**UQCRFS1, Cytochrome b-c1 complex subunit Rieske, mitochondrial, Equus caballus**

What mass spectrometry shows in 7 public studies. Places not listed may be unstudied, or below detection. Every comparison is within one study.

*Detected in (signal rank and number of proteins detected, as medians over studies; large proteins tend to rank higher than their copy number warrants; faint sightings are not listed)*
- left ventricle — #96 of 3600 (2 studies, 90 to 100)
- left atrium — #100 of 3100 (3 studies, 63 to 200)
- right atrium — #130 of 3900 (2 studies, 110 to 150)
- right ventricle — #140 of 4600 (1 study)
- sperm — #120 of 200 (1 study)
- superficial digital flexor tendon — #1000 of 4600 (1 study)
- common digital extensor tendon — #980 of 3800 (1 study)
- deep digital flexor tendon — #1000 of 3900 (1 study)
- articular cartilage — #1800 of 3000 (1 study)
- myofibroblasts — #2000 of 3200 (1 study)